Staphylococcus aureus SAUSA300_2298 (Quinolone resistance protein NorB)

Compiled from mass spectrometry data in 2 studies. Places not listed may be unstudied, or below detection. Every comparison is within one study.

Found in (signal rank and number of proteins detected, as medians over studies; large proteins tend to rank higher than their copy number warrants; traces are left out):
- cultured cells; no. 870 of 1600 (2 studies, 460 to 1300)

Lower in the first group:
- 6 h vs 3 h of growth — cells of Staphylococcus aureus USA300 LAC grown in TSB — 1.6× (n=4)
- 16 h vs 3 h of growth — cells of Staphylococcus aureus USA300 LAC grown in TSB — 3.1× (n=4)
- cefazolin (16 µg/mL) vs untreated — Staphylococcus aureus USA300 JE2 cultures in BHI broth — 1.5× (n=3)